== Os02g0770000, Proteasome subunit beta in Oryza sativa ==

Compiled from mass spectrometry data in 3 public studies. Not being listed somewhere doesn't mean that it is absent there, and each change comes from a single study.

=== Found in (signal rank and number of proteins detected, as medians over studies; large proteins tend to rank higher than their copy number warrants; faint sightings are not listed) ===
• cultured cells — #240 of 1900 (1 study)
• leaf — #1200 of 7700 (2 studies, 900 to 1600)
• seed — #1100 of 6000 (1 study)